**CESA3 (Cellulose synthase A catalytic subunit 3 [UDP-forming]) in Arabidopsis thaliana**

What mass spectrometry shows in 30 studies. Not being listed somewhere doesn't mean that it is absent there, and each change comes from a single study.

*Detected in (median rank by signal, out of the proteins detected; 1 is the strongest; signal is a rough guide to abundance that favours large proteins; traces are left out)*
- root  rank 2000 of 6600 (5 studies, 1600 to 2200)
- leaf epidermis (Arabidopsis thaliana with Fusarium graminearum)  rank 1800 of 3600 (1 study)
- leaf  rank 1700 of 3200 (2 studies, 1400 to 2000)
- shoot  rank 2400 of 5200 (4 studies, 1600 to 2900)
- cultured cells  rank 2000 of 3500 (1 study)
- seedling  rank 2200 of 4300 (11 studies, middle half 1600 to 2600)
- leaf epidermis  rank 2100 of 3700 (1 study)
- whole plant  rank 3300 of 5400 (4 studies, 1600 to 5900)

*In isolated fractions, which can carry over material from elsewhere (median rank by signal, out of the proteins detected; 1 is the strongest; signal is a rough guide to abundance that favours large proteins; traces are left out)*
- root, plasma membrane  rank 430 of 4800 (1 study)
- leaf, membranes  rank 600 of 2600 (1 study)
- inflorescence, nuclei-enriched extract  rank 880 of 3200 (1 study)

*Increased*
- imbibed (48 h) vs after-ripened seeds, monosomal fraction — seeds of Arabidopsis thaliana accession Col-0 — quantified only in Col IM mono (n=3)

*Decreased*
- Cvi-0 vs Col-0, imbibed seeds, monosomal fraction — seeds of Arabidopsis thaliana accession Cvi-0 vs seeds of Arabidopsis thaliana accession Col-0 — 22× (n=3)
- Cvi-0 vs Col-0, imbibed seeds, polysomal fraction — seeds of Arabidopsis thaliana accession Cvi-0 vs seeds of Arabidopsis thaliana accession Col-0 — 19× (n=3)
- 24 h white light vs 0 h (etiolated) — whole seedlings of Arabidopsis thaliana Col-0 grown 3 days in the dark — 1.6× (n=3)
- 48 h white light vs 0 h (etiolated) — whole seedlings of Arabidopsis thaliana Col-0 grown 3 days in the dark — 2.1× (n=3)
- 72 h white light vs 0 h (etiolated) — whole seedlings of Arabidopsis thaliana Col-0 grown 3 days in the dark — 2× (n=3)
- 96 h white light vs 0 h (etiolated) — whole seedlings of Arabidopsis thaliana Col-0 grown 3 days in the dark — 2.2× (n=3)
- var1-1 mutant vs wild type, under cold stress at 12 °C — whole Arabidopsis thaliana plants — 1.7× (n=3)
- carbon starvation vs control with carbon — Arabidopsis thaliana Col-0 plants — 4.6× (n=4)
- carbon starvation vs control with carbon, in atg5 knockout — Arabidopsis thaliana plants — 38× (n=4)
- carbon starvation vs control with carbon, in atg7 knockout — Arabidopsis thaliana plants — 5.9× (n=4)
- carbon starvation vs control with carbon, in atg8 nine-gene mutant — Arabidopsis thaliana plants — 9.1× (n=4)

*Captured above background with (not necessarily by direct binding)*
- AHA-labelled click enrichment vs no-AHA control — click-enriched newly synthesized proteins from Arabidopsis thaliana seedlings — 3.4× (n=4)
- TurboID-YFP-LTI6b pull-down vs no-bait background control, in cesa3je5 — streptavidin pull-downs from 5-day-old Arabidopsis thaliana whole seedlings — quantified only in je5 LTI6b bait (n=3)
- TurboID-YFP-LTI6b pull-down vs untagged rhm1-1 background — streptavidin pull-downs from biotin-treated rhm1-1 mutant seedlings expressing TurboID-YFP-LTI6b vs streptavidin pull-downs from biotin-treated rhm1-1 mutant seedlings without TurboID construct — 12× (n=3)

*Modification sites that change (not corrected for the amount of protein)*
- K459 ubiquitination (K-ε-GG) (Q941L0): dexamethasone (10 µM, 6 h, VND7 induction) vs mock, in VND7-VP16-GR line — 10-day-old Arabidopsis thaliana seedlings — 2.9× higher (n=4)
- K694 ubiquitination (K-ε-GG) (Q941L0): dexamethasone (10 µM, 6 h, VND7 induction) vs mock, in VND7-VP16-GR line — 10-day-old Arabidopsis thaliana seedlings — 2× lower (n=4)